Cationic polar metabolites in mouse 3T3-L1 preadipocytes transfected with control siRNA

3T3-L1 cells are a mouse preadipocyte line that differentiates into adipocytes when given an MDI cocktail of IBMX, dexamethasone and insulin. This sample comes from cells given a non-targeting control siRNA, the comparison condition for silencing Idh3b, which encodes a subunit of the NAD-dependent isocitrate dehydrogenase that produces α-ketoglutarate. Positively charged polar metabolites were measured by capillary electrophoresis time-of-flight mass spectrometry.

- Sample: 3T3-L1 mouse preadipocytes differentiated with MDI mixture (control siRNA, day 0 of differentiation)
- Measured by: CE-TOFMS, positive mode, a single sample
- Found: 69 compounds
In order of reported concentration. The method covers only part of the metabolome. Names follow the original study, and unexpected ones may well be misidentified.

- Glutamic acid
- Glycine
- Glutamine
- Alanine
- Thymidine
- Threonine
- Proline
- Hypotaurine
- Glutathione
- Creatine
- Aspartic acid
- Phosphorylcholine
- Serine
- Valine
- Leucine
- Isoleucine
- Asparagine
- Tyrosine
- Phenylalanine
- beta-Alanine
- Taurine
- Lysine
- Methionine
- Glycerophosphocholine
- 1-Methylnicotinamide
- GABA
- Histidine
- Glutathione disulfide
- Tryptophan
- Arginine
- Choline
- Carnitine
- S-Adenosylmethionine
- Hydroxyproline
- CAR 2:0
- Ornithine
- Betaine
- 2-Aminoadipic acid
- N-Acetylglucosamine
- 5-Aminopentanoic acid
- Argininosuccinic acid
- Methionine sulfoxide
- Creatinine
- Gly-Gly
- gamma-Butyrobetaine
- Carnosine
- Cytidine
- 5'-Methylthioadenosine
- Pyridoxine
- Putrescine
- 3-Methylhistidine
- Nicotinamide
- Pyridoxamine 5'-phosphate
- Deoxycytidine
- 3-Aminoisobutyric acid
- Ophthalmic acid
- S-Lactoylglutathione
- Deoxyguanosine
- Citrulline
- N6,N6,N6-Trimethyllysine
- Pyridoxal
- Gly-Leu
- Dimethylglycine
- Serotonin
- Guanosine
- 5-Hydroxylysine
- Acetylcholine
- Adenosine
- N-Acetylhistidine

Glutamate, glycine and glutamine lead the list, as is common in cultured mammalian cells, with alanine and other amino acids close behind. The antioxidants glutathione and hypotaurine also rank high, and creatine and phosphorylcholine are prominent. Some compounds, such as pyridoxine, are also components of the culture medium.